## C1qtnf12 Adipolin, Mus musculus

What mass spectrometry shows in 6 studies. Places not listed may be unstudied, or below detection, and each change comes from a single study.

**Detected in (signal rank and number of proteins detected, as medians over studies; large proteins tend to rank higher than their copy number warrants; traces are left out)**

- ascites: rank 630 of 1500 (2 studies, 430 to 830)
- urine: rank 1300 of 2000 (1 study)
- thoracic aorta: rank 4200 of 7900 (1 study)

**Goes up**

- Slc6a6 (TauT) knockout vs wild type [Lin-negative leukemia stem cells sorted from spleens of leukemic mice]: 2.4-fold (n=5)

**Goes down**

- angiotensin II infusion vs no angiotensin II, in control mice [whole aorta of Srf-floxed mice treated with tamoxifen]: 1.7-fold (n=6)